# Plasmodium falciparum PF3D7_1022600 (Kelch protein K10)

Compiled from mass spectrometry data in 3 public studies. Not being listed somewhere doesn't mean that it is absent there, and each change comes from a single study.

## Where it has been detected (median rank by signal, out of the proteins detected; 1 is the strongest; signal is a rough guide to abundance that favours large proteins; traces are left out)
  cultured cells | no. 1100 of 3800 (2 studies, 860 to 1300)
  asexual blood stage (Plasmodium falciparum with Homo sapiens) | no. 2300 of 5900 (1 study)
  gametocytes | no. 2600 of 4300 (1 study)

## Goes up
  Plasmodium falciparum parasites in cultured human red blood cells, whole cell lysate | GID2 knockout vs wild type | 1.5x (n=5)